Title: odr-4 Odorant response abnormal protein 4, Caenorhabditis elegans

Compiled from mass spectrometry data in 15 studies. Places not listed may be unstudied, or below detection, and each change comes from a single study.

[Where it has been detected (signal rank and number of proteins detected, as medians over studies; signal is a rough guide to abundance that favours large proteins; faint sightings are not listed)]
- intestine — rank 1300 of 2100 (1 study)
- larva — rank 1700 of 3300 (1 study)
- whole body — rank 2300 of 5200 (6 studies, 2100 to 3300)
- whole animal — rank 2600 of 6000 (1 study)
- L4 larva — rank 2600 of 6000 (1 study)
- young adult — rank 2600 of 5200 (2 studies, 2000 to 3200)
- dauer larva — rank 2100 of 3100 (1 study)
- gravid adult — rank 2300 of 3400 (1 study)
- whole organism — rank 2800 of 4900 (3 studies, 1700 to 3300)

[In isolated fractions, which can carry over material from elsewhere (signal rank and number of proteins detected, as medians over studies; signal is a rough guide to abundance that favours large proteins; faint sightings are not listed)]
- L4 larva, mitochondria — rank 920 of 5900 (1 study)

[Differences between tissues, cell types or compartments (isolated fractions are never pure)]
- gonad vs intestine, single-worm tissue — Caenorhabditis elegans — 5.1-fold lower (n=6)
- gonad vs intestine, tissue pooled from five worms — Caenorhabditis elegans — 2.9-fold lower (n=4)
- gonad vs intestine — Caenorhabditis elegans — 3.7-fold lower (n=3)